Chemicals on cloth surfaces in office, research and teaching buildings

Cotton swabs were wiped over fabric-covered surfaces such as couches and carpeted floors in office, research and teaching buildings. The compounds were extracted with aqueous ethanol and analyzed by reversed-phase LC-MS/MS in positive mode. What such a swab picks up mixes residues from human skin and bodily fluids, personal-care products, cleaning agents, food and the materials themselves.

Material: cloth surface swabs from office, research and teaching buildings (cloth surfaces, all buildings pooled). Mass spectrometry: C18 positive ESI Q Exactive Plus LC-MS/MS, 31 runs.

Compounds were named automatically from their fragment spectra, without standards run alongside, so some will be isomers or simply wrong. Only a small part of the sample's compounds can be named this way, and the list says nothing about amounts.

| Metabolite | Runs found in |
| --- | --- |
| Azelaic acid | 13/31 |
| Phenylacetylglutamine | 9/31 |
| Diethyl azelate | 4/31 |
| Urocanic acid | 4/31 |
| Glutamic acid | 2/31 |
| Pinocembrin | 2/31 |
| Tyrosine | 2/31 |

Several compounds point to human contact: urocanic acid is a histidine breakdown product in the outer skin layer, azelaic acid forms when skin-surface fatty acids oxidize, and phenylacetylglutamine is a gut-derived metabolite excreted in urine.